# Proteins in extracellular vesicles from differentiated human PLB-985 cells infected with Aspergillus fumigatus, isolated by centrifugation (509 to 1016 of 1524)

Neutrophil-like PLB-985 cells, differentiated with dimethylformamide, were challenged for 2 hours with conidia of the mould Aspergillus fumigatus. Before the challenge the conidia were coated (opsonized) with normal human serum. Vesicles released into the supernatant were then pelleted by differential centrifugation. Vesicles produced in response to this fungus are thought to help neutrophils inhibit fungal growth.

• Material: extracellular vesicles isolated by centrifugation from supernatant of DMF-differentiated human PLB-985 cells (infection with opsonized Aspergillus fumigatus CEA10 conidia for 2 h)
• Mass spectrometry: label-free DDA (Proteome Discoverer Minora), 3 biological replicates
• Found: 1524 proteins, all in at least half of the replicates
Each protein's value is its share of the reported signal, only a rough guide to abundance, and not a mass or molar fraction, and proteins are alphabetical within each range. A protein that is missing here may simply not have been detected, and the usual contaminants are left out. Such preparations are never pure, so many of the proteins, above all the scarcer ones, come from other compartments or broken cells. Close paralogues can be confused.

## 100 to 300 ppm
gene_name	matched_species	annotated_in
ACAT1	Homo sapiens	
ACP3	Homo sapiens	secreted and cell membrane
AFUA_1G06390	Aspergillus fumigatus	
AHCYL1	Homo sapiens	endoplasmic reticulum and cytoplasm
AKR7A2	Homo sapiens	mitochondrion and Golgi
ANO6	Homo sapiens	cell membrane
ANP32B	Homo sapiens	nucleus and cytoplasm
ANXA3	Homo sapiens	
AP2A1	Homo sapiens	cell membrane and membrane
ARF4	Homo sapiens	Golgi and membrane
ARF5	Homo sapiens	Golgi and cytoplasm
ARL6IP5	Homo sapiens	endoplasmic reticulum and cell membrane
ARRDC1	Homo sapiens	cell membrane
ASAH1	Homo sapiens	
ATP11A	Homo sapiens	
ATP5F1C	Homo sapiens	mitochondrion
ATP5PO	Homo sapiens	mitochondrion
ATP6V0A1	Homo sapiens	cytoplasmic vesicle and clathrin-coated vesicle membrane
BASP1	Homo sapiens	cell membrane and cell projection
BROX	Homo sapiens	nucleus
C16orf54	Homo sapiens	membrane
CAPN1	Homo sapiens	cytoplasm and cell membrane
CD4	Homo sapiens	cell membrane
CD55	Homo sapiens	
CD81	Homo sapiens	
CFH	Homo sapiens	secreted
CHMP2A	Homo sapiens	late endosome membrane and nucleus
CHMP4B	Homo sapiens	cytoplasm and cytosol
CIB1	Homo sapiens	membrane and cell membrane
CKMT1A	Homo sapiens	mitochondrion
CNN2	Homo sapiens	
COPB2	Homo sapiens	
COPG1	Homo sapiens	cytoplasm and Golgi
COX4I1	Homo sapiens	mitochondrion
CPPED1	Homo sapiens	cytoplasm
CSK	Homo sapiens	cytoplasm and cell membrane
CSTB	Homo sapiens	cytoplasm and nucleus
CYBRD1	Homo sapiens	cell membrane and apical cell membrane
DCXR	Homo sapiens	
DDB1	Homo sapiens	cytoplasm and nucleus
DDOST	Homo sapiens	endoplasmic reticulum
DDT	Homo sapiens	cytoplasm
DLD	Homo sapiens	mitochondrion and nucleus
DNAJB11	Homo sapiens	endoplasmic reticulum
DNAJC13	Homo sapiens	early endosome and early endosome membrane
DNAJC5	Homo sapiens	cytoplasm and cytosol
EBP	Homo sapiens	endoplasmic reticulum and nucleus
EFTUD2	Homo sapiens	nucleus
EIF3A	Homo sapiens	cytoplasm
EIF3H	Homo sapiens	
EIF3L	Homo sapiens	cytoplasm
EIF4A1	Homo sapiens	cytoplasm and perinuclear region
EIF5A	Homo sapiens	
EIF6	Homo sapiens	cytoplasm and nucleus
ENO2	Homo sapiens	
ENO3	Homo sapiens	cytoplasm
EPB41	Homo sapiens	
ERO1A	Homo sapiens	endoplasmic reticulum and Golgi
ERP44	Homo sapiens	endoplasmic reticulum
ESYT2	Homo sapiens	
FAH	Homo sapiens	
FARSB	Homo sapiens	cytoplasm
FN1	Homo sapiens	secreted and extracellular space
GART	Homo sapiens	
GMFG	Homo sapiens	
GNB4	Homo sapiens	
GNS	Homo sapiens	lysosome
GOLGA7	Homo sapiens	Golgi
GPX1	Homo sapiens	
HARS1	Homo sapiens	
HCK	Homo sapiens	
HDAC2	Homo sapiens	nucleus and cytoplasm
HMGB2	Homo sapiens	nucleus and chromosome
HNRNPF	Homo sapiens	nucleus and nucleoplasm
HSD17B4	Homo sapiens	peroxisome
IDH2	Homo sapiens	mitochondrion
IL1RAP	Homo sapiens	cell membrane and secreted
ILF2	Homo sapiens	
IPO5	Homo sapiens	cytoplasm and nucleus
KARS1	Homo sapiens	cytoplasm and cytosol
KRAS	Homo sapiens	cell membrane and endomembrane system
LPCAT2	Homo sapiens	endoplasmic reticulum and Golgi
LST1	Homo sapiens	membrane and Golgi
LTB4R	Homo sapiens	cell membrane
MANBA	Homo sapiens	lysosome
MAPK1	Homo sapiens	cytoplasm and cytoskeleton
MAT2A	Homo sapiens	
MGAM	Homo sapiens	apical cell membrane
MOB1B	Homo sapiens	cytoplasm and nucleus
MYDGF	Homo sapiens	secreted and endoplasmic reticulum
NAP1L1	Homo sapiens	
NAPA	Homo sapiens	cell membrane
NARS1	Homo sapiens	cytoplasm
NNT	Homo sapiens	mitochondrion
NPTN	Homo sapiens	cell membrane and postsynaptic density
NT5C2	Homo sapiens	
NUTF2	Homo sapiens	cytoplasm and cytosol
OXCT1	Homo sapiens	mitochondrion
PCBP1	Homo sapiens	nucleus and cytoplasm
PCMT1	Homo sapiens	cytoplasm and cytosol
PCNA	Homo sapiens	nucleus
PGM1	Homo sapiens	
PLEKHO2	Homo sapiens	
PPA1	Homo sapiens	cytoplasm
PPP1CA	Homo sapiens	cytoplasm and nucleus
PPP2R5A	Homo sapiens	cytoplasm and nucleus
PRCP	Homo sapiens	lysosome
PRKAR2A	Homo sapiens	cytoplasm and cell membrane
PRKCB	Homo sapiens	cytoplasm and nucleus
PRKCD	Homo sapiens	cytoplasm and perinuclear region
PRKDC	Homo sapiens	nucleus and nucleolus
PRMT5	Homo sapiens	cytoplasm and nucleus
PSMB3	Homo sapiens	cytoplasm and nucleus
PSMB5	Homo sapiens	cytoplasm and nucleus
PSMB9	Homo sapiens	
PSMD13	Homo sapiens	
PSMD3	Homo sapiens	
PSMD6	Homo sapiens	
PSTPIP1	Homo sapiens	
PTBP1	Homo sapiens	
QDPR	Homo sapiens	
RAB5C	Homo sapiens	cell membrane and early endosome membrane
RAB8A	Homo sapiens	cell membrane and Golgi
RAB8B	Homo sapiens	
RALA	Homo sapiens	cell membrane and cleavage furrow
RAP2B	Homo sapiens	recycling endosome membrane
RBBP4	Homo sapiens	nucleus and chromosome
RHOF	Homo sapiens	cell membrane and cytoplasm
RNH1	Homo sapiens	cytoplasm and nucleus
RPL21	Homo sapiens	
RPL23	Homo sapiens	cytoplasm
RPL24	Homo sapiens	cytoplasm
RPL29	Homo sapiens	
RPL30	Homo sapiens	
RPL35	Homo sapiens	cytoplasm
RPL36	Homo sapiens	cytoplasm and cytosol
RPS12	Homo sapiens	cytoplasm and nucleus
RPS26	Homo sapiens	cytoplasm and cytosol
RPS27	Homo sapiens	cytoplasm and nucleus
RUVBL2	Homo sapiens	nucleus and nucleoplasm
SCAMP2	Homo sapiens	Golgi and recycling endosome membrane
SF3B3	Homo sapiens	nucleus
SFPQ	Homo sapiens	nucleus and cytoplasm
SIGLEC5	Homo sapiens	membrane
SIRPA	Homo sapiens	membrane
SLC25A3	Homo sapiens	
SLC44A1	Homo sapiens	cell membrane and mitochondrion
SND1	Homo sapiens	cytoplasm and nucleus
SNRNP200	Homo sapiens	nucleus
SNRPA	Homo sapiens	nucleus
SNRPD2	Homo sapiens	cytoplasm and cytosol
SNTB1	Homo sapiens	cell membrane and sarcolemma
SPTBN1	Homo sapiens	cytoplasm and cytoskeleton
SQOR	Homo sapiens	mitochondrion
SRSF1	Homo sapiens	
SSBP1	Homo sapiens	mitochondrion
ST13P4	Homo sapiens	cytoplasm
STXBP2	Homo sapiens	
TBC1D10B	Homo sapiens	cytoplasm and cell membrane
TMC6	Homo sapiens	endoplasmic reticulum and Golgi
TMED10	Homo sapiens	endoplasmic reticulum and Golgi
TNFAIP8	Homo sapiens	cytoplasm
tpcF	Aspergillus fumigatus	
TPM4	Homo sapiens	
TPP1	Homo sapiens	lysosome and melanosome
TPT1	Homo sapiens	
TRIM25	Homo sapiens	cytoplasm and stress granule
TSPAN14	Homo sapiens	cell membrane
TUBA4A	Homo sapiens	cytoplasm and cytoskeleton
TWF2	Homo sapiens	
TXNRD1	Homo sapiens	
UBE2L3	Homo sapiens	nucleus and cytoplasm
VARS1	Homo sapiens	
VAT1	Homo sapiens	cytoplasm and mitochondrion
VNN2	Homo sapiens	cell membrane
VPS4B	Homo sapiens	late endosome membrane
WAS	Homo sapiens	cytoplasm and cytoskeleton
XPNPEP1	Homo sapiens	cytoplasm and cytosol
XPO1	Homo sapiens	
YARS1	Homo sapiens	cytoplasm and nucleus
YBX1	Homo sapiens	
ZYX	Homo sapiens	

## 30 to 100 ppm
symbol	matched_species	annotated_in
ABRACL	Homo sapiens	
ACADM	Homo sapiens	
ACO2	Homo sapiens	
ACP1	Homo sapiens	cytoplasm
ACTR1A	Homo sapiens	cytoplasm and cytoskeleton
ADA	Homo sapiens	
ADH5	Homo sapiens	cytoplasm
AFUA_1G10910	Aspergillus fumigatus	
AFUA_1G13670	Aspergillus fumigatus	
AFUA_4G09600	Aspergillus fumigatus	
AFUA_6G03210	Aspergillus fumigatus	
AFUA_8G05320	Aspergillus fumigatus	
AGPS	Homo sapiens	peroxisome
AIFM1	Homo sapiens	
AK1	Homo sapiens	cytoplasm
AKR1A1	Homo sapiens	cytoplasm and cytosol
ALCAM	Homo sapiens	cell membrane and cell projection
ALDH16A1	Homo sapiens	
ALDH3B1	Homo sapiens	cell membrane
ANTXR2	Homo sapiens	cell membrane and endoplasmic reticulum
AP1B1	Homo sapiens	Golgi and cytoplasmic vesicle
AP1G1	Homo sapiens	Golgi and cytoplasmic vesicle
AP2B1	Homo sapiens	cell membrane and membrane
AP2S1	Homo sapiens	
APOD	Homo sapiens	secreted
APRT	Homo sapiens	cytoplasm
ARCN1	Homo sapiens	cytoplasm and Golgi
ARHGAP25	Homo sapiens	
ARHGAP45	Homo sapiens	cytoplasm and cell projection
ARHGEF1	Homo sapiens	cytoplasm and membrane
ARHGEF6	Homo sapiens	cell projection and lamellipodium
ARRB1	Homo sapiens	cytoplasm and nucleus
ATAD3A	Homo sapiens	mitochondrion
ATP2B1	Homo sapiens	cell membrane and basolateral cell membrane
ATP5F1D	Homo sapiens	mitochondrion
ATP5ME	Homo sapiens	mitochondrion
ATP5PB	Homo sapiens	mitochondrion
ATP5PD	Homo sapiens	mitochondrion
ATP6V1G1	Homo sapiens	apical cell membrane
AZGP1	Homo sapiens	secreted
BCAT2	Homo sapiens	
bglA	Aspergillus fumigatus	secreted
BIN2	Homo sapiens	cytoplasm and cell projection
BPI	Homo sapiens	secreted and cytoplasmic granule membrane
BUB3	Homo sapiens	nucleus and chromosome
BZW1	Homo sapiens	
C1QA	Homo sapiens	secreted and cell surface
C3	Homo sapiens	secreted and cell surface
CACYBP	Homo sapiens	nucleus and cytoplasm
CAD	Homo sapiens	cytoplasm and nucleus
CAP1	Homo sapiens	cell membrane
CAPNS1	Homo sapiens	cytoplasm and cell membrane
CD300LF	Homo sapiens	
CD37	Homo sapiens	cell membrane
CD46	Homo sapiens	cytoplasmic vesicle and secretory vesicle
CD86	Homo sapiens	cell membrane
CDC37	Homo sapiens	cytoplasm
CHMP4A	Homo sapiens	cytoplasmic vesicle membrane and late endosome membrane
CMTM6	Homo sapiens	cell membrane and early endosome membrane
COLGALT1	Homo sapiens	endoplasmic reticulum
COPB1	Homo sapiens	cytoplasm and Golgi
COPS4	Homo sapiens	
CORO1B	Homo sapiens	cytoplasm and cytoskeleton
CORO7	Homo sapiens	Golgi and cytoplasmic vesicle
CPNE2	Homo sapiens	cytoplasm and nucleus
CS	Homo sapiens	mitochondrion
CSE1L	Homo sapiens	cytoplasm and nucleus
CSNK2A1	Homo sapiens	
CSNK2B	Homo sapiens	nucleus
CSRP1	Homo sapiens	nucleus
CTDSP1	Homo sapiens	
CTSA	Homo sapiens	lysosome
CTSS	Homo sapiens	lysosome and secreted
CYB5R3	Homo sapiens	
CYFIP1	Homo sapiens	cytoplasm and perinuclear region
DBNL	Homo sapiens	cytoplasm and cytoskeleton
DDAH2	Homo sapiens	cytoplasm and mitochondrion
DDX39B	Homo sapiens	nucleus and cytoplasm
DDX3X	Homo sapiens	cell membrane and nucleus
DEK	Homo sapiens	
DERA	Homo sapiens	cytoplasm and cytoplasmic granule
DGKZ	Homo sapiens	nucleus and cytoplasm
DHRS7	Homo sapiens	endoplasmic reticulum
DHX15	Homo sapiens	nucleus and nucleolus
DNAJC3	Homo sapiens	endoplasmic reticulum
DNPEP	Homo sapiens	
DOCK2	Homo sapiens	endomembrane system and cytoplasm
DOCK8	Homo sapiens	cytoplasm and cell membrane
ECHS1	Homo sapiens	mitochondrion
ECI1	Homo sapiens	mitochondrion
EEF1B2	Homo sapiens	
EIF2S1	Homo sapiens	cytoplasm and stress granule
EIF2S3	Homo sapiens	cytoplasm and cytosol
EIF3B	Homo sapiens	cytoplasm and stress granule
EIF3C	Homo sapiens	cytoplasm
EIF3D	Homo sapiens	cytoplasm
EIF3E	Homo sapiens	
EIF3F	Homo sapiens	
EIF3J	Homo sapiens	cytoplasm
EIF4A3	Homo sapiens	nucleus and cytoplasm
EIF5B	Homo sapiens	cytoplasm
ELMO1	Homo sapiens	cytoplasm and cell membrane
ENG	Homo sapiens	cell membrane
ERBIN	Homo sapiens	cell junction and hemidesmosome
ERH	Homo sapiens	nucleus
ESYT1	Homo sapiens	endoplasmic reticulum and cell membrane
ETFA	Homo sapiens	
EWSR1	Homo sapiens	
FEN1	Homo sapiens	nucleus and nucleolus
FLII	Homo sapiens	nucleus and cytoplasm
FLOT1	Homo sapiens	
FLOT2	Homo sapiens	cell membrane and membrane
FUBP1	Homo sapiens	nucleus
GALK1	Homo sapiens	
GBE1	Homo sapiens	
GNG10	Homo sapiens	cell membrane
GSPT1	Homo sapiens	
GSTK1	Homo sapiens	
GYG1	Homo sapiens	cytoplasm and nucleus
HCLS1	Homo sapiens	membrane and cytoplasm
HDGF	Homo sapiens	nucleus and cytoplasm
hhfA	Aspergillus fumigatus	nucleus and chromosome
hhtA	Aspergillus fumigatus	nucleus and chromosome
HK2	Homo sapiens	
HLA-C	Homo sapiens	cell membrane and endoplasmic reticulum
HNRNPAB	Homo sapiens	
HNRNPD	Homo sapiens	
HNRNPH3	Homo sapiens	nucleus
HNRNPR	Homo sapiens	
HNRNPUL1	Homo sapiens	
HNRNPUL2	Homo sapiens	nucleus
HPRT1	Homo sapiens	cytoplasm
HSD17B10	Homo sapiens	mitochondrion
HSD17B11	Homo sapiens	endoplasmic reticulum and lipid droplet
hta1	Aspergillus fumigatus	nucleus and chromosome
ICAM1	Homo sapiens	membrane
IGF2BP1	Homo sapiens	nucleus and cytoplasm
IMMT	Homo sapiens	mitochondrion
IMPA1	Homo sapiens	
JUP	Homo sapiens	cell junction and adherens junction
KHDRBS1	Homo sapiens	nucleus and cytoplasm
KIF14	Homo sapiens	nucleus and cytoplasm
KIF4A	Homo sapiens	nucleus and cytoplasm
KIF5B	Homo sapiens	cytoplasm and cytoskeleton
LAIR1	Homo sapiens	
LAMTOR1	Homo sapiens	lysosome and late endosome membrane
LAMTOR4	Homo sapiens	
LASP1	Homo sapiens	cytoplasm and cell cortex
LAT2	Homo sapiens	cell membrane
LGALS1	Homo sapiens	secreted and extracellular space
LILRB2	Homo sapiens	cell membrane
LONP1	Homo sapiens	
LRR	Homo sapiens	
LSM6	Homo sapiens	cytoplasm and nucleus
LSS	Homo sapiens	endoplasmic reticulum
LYPLA1	Homo sapiens	
MANF	Homo sapiens	secreted and endoplasmic reticulum
MAPRE1	Homo sapiens	cytoplasm and cytoskeleton
MARS1	Homo sapiens	cytoplasm and cytosol
MAT2B	Homo sapiens	
MBL2	Homo sapiens	secreted
MCM7	Homo sapiens	nucleus and chromosome
MESD	Homo sapiens	endoplasmic reticulum
MINK1	Homo sapiens	cytoplasm and postsynaptic density
MOGS	Homo sapiens	
MSRA	Homo sapiens	mitochondrion and cytoplasm
MT-CO2	Homo sapiens	mitochondrion
MYO18A	Homo sapiens	Golgi and cytoplasm
MYO5A	Homo sapiens	
NAA15	Homo sapiens	cytoplasm and nucleus
NACA	Homo sapiens	
NADSYN1	Homo sapiens	
NAGA	Homo sapiens	lysosome
NAGK	Homo sapiens	
NANS	Homo sapiens	
NAP1L4	Homo sapiens	nucleus and cytoplasm
NAPRT	Homo sapiens	cytoplasm and cytosol
NCSTN	Homo sapiens	membrane and cytoplasmic vesicle membrane
NINJ1	Homo sapiens	cell membrane and synaptic cell membrane
NIT2	Homo sapiens	cytoplasm
NME3	Homo sapiens	mitochondrion and cytoplasm
OTUB1	Homo sapiens	
PADI4	Homo sapiens	cytoplasm and nucleus
PAFAH1B1	Homo sapiens	cytoplasm and cytoskeleton
PAK2	Homo sapiens	cytoplasm and nucleus
PARP1	Homo sapiens	chromosome and nucleus
PCBP2	Homo sapiens	
PDCD10	Homo sapiens	
PDHA1	Homo sapiens	mitochondrion
PDHB	Homo sapiens	mitochondrion
PEDS1-UBE2V1	Homo sapiens	
PEF1	Homo sapiens	cytoplasm and endoplasmic reticulum
PEPD	Homo sapiens	
PFKP	Homo sapiens	cytoplasm
PIK3R1	Homo sapiens	
PLCB2	Homo sapiens	
PLCB3	Homo sapiens	cytoplasm and membrane
PLEC	Homo sapiens	cytoplasm and cytoskeleton
PLEK	Homo sapiens	
PMM2	Homo sapiens	cytoplasm
PPA2	Homo sapiens	mitochondrion
PPP2CB	Homo sapiens	cytoplasm and nucleus
PPP2R2A	Homo sapiens	
PPP3CA	Homo sapiens	cytoplasm and cell membrane
PPT1	Homo sapiens	
PRAM1	Homo sapiens	
PREP	Homo sapiens	cytoplasm
PRKACA	Homo sapiens	cytoplasm and cell membrane
PRKAR1A	Homo sapiens	cell membrane
PRMT1	Homo sapiens	
PROS1	Homo sapiens	secreted
PRPF19	Homo sapiens	nucleus and nucleoplasm
PRPF8	Homo sapiens	nucleus
PRSS1	Homo sapiens	
PSMC2	Homo sapiens	cytoplasm
PSMC3	Homo sapiens	cytoplasm and nucleus
PSMC6	Homo sapiens	
PSMD11	Homo sapiens	nucleus and cytoplasm
PSMD14	Homo sapiens	
PSMD7	Homo sapiens	
PSME1	Homo sapiens	
PTGES3	Homo sapiens	
PTGFRN	Homo sapiens	endoplasmic reticulum and Golgi
PTPRA	Homo sapiens	cell membrane and cell junction
PTPRCAP	Homo sapiens	membrane
PURA	Homo sapiens	nucleus
PYCARD	Homo sapiens	cytoplasm and inflammasome
QARS1	Homo sapiens	
RAB18	Homo sapiens	endoplasmic reticulum and Golgi
RAB1B	Homo sapiens	cytoplasm and membrane
RAB21	Homo sapiens	endoplasmic reticulum and Golgi
RAB2A	Homo sapiens	endoplasmic reticulum and melanosome
RAB32	Homo sapiens	mitochondrion and cytoplasmic vesicle
RAB3D	Homo sapiens	cell membrane
RAB5B	Homo sapiens	cell membrane and early endosome membrane
RAB6A	Homo sapiens	Golgi and cytoplasmic vesicle
RANBP1	Homo sapiens	
RASA2	Homo sapiens	
RBMX	Homo sapiens	
RCC2	Homo sapiens	nucleus and nucleolus
RGS14	Homo sapiens	nucleus and pml body
RNASET2	Homo sapiens	
RPIA	Homo sapiens	
RPL22	Homo sapiens	cytoplasm
RPL9	Homo sapiens	
RPLP2	Homo sapiens	
RPN2	Homo sapiens	endoplasmic reticulum
RPS10	Homo sapiens	cytoplasm and nucleus
RPS15	Homo sapiens	
RPS15A	Homo sapiens	
RPS17	Homo sapiens	
RPS24	Homo sapiens	
RPS6KA3	Homo sapiens	
RTCB	Homo sapiens	nucleus and cytoplasm
RTN4	Homo sapiens	
SACM1L	Homo sapiens	
SCAMP3	Homo sapiens	membrane
SCP2	Homo sapiens	
SEMG1	Homo sapiens	secreted
SEPTIN11	Homo sapiens	
SEPTIN7	Homo sapiens	
SFXN1	Homo sapiens	mitochondrion
SH3BGRL3	Homo sapiens	
SH3KBP1	Homo sapiens	cytoplasm and cytoskeleton
SIGLEC9	Homo sapiens	membrane
SIRPB1	Homo sapiens	cell membrane
SKAP2	Homo sapiens	cytoplasm
SLC1A4	Homo sapiens	membrane and melanosome
SLC25A1	Homo sapiens	mitochondrion
SLC25A5	Homo sapiens	mitochondrion and membrane
SLC7A5	Homo sapiens	apical cell membrane and cell membrane
SLCO4C1	Homo sapiens	basolateral cell membrane
SLK	Homo sapiens	cytoplasm
SMC3	Homo sapiens	nucleus and chromosome
SNRNP70	Homo sapiens	nucleus and nucleoplasm
SNRPB	Homo sapiens	cytoplasm and cytosol
SNRPD1	Homo sapiens	cytoplasm and cytosol
SNRPD3	Homo sapiens	cytoplasm and cytosol
SNRPG	Homo sapiens	
SNU13	Homo sapiens	
SPCS2	Homo sapiens	
SRGAP2	Homo sapiens	cell membrane and cell projection
SRP14	Homo sapiens	cytoplasm
SRP9	Homo sapiens	cytoplasm
SRSF2	Homo sapiens	
SRSF3	Homo sapiens	
SRSF7	Homo sapiens	nucleus and cytoplasm
STK4	Homo sapiens	cytoplasm and nucleus
STMN1	Homo sapiens	cytoplasm and cytoskeleton
STX11	Homo sapiens	membrane and Golgi
STX7	Homo sapiens	early endosome membrane
SUCLA2	Homo sapiens	
SUCLG2	Homo sapiens	mitochondrion
SUGT1	Homo sapiens	cytoplasm and nucleus
SYNCRIP	Homo sapiens	
SYPL1	Homo sapiens	cytoplasmic vesicle membrane and melanosome
TCIRG1	Homo sapiens	membrane
TESC	Homo sapiens	nucleus and cytoplasm
TM9SF2	Homo sapiens	endosome membrane and Golgi
TMBIM1	Homo sapiens	
TMED2	Homo sapiens	cytoplasmic vesicle membrane and cytoplasmic vesicle
TMED9	Homo sapiens	endoplasmic reticulum and Golgi
TMOD3	Homo sapiens	cytoplasm and cytoskeleton
TMX1	Homo sapiens	endoplasmic reticulum and mitochondrion
TNFAIP2	Homo sapiens	
TNNT3	Homo sapiens	
TSNAX	Homo sapiens	cytoplasm and perinuclear region
TSPO	Homo sapiens	mitochondrion
TXNDC5	Homo sapiens	endoplasmic reticulum
TXNIP	Homo sapiens	cytoplasm and nucleus
TYROBP	Homo sapiens	
UBE2M	Homo sapiens	
UNC13D	Homo sapiens	cytoplasm and membrane
Uncharacterized	Homo sapiens	
UPF1	Homo sapiens	cytoplasm and p-body
UQCRC1	Homo sapiens	mitochondrion
UQCRC2	Homo sapiens	mitochondrion
USP14	Homo sapiens	cytoplasm and cell membrane
USP5	Homo sapiens	cytoplasm and stress granule
VAPA	Homo sapiens	endoplasmic reticulum and cell membrane
VAV1	Homo sapiens	
VBP1	Homo sapiens	cytoplasm and nucleus
VDAC2	Homo sapiens	
VPS26A	Homo sapiens	
VPS29	Homo sapiens	
VTA1	Homo sapiens	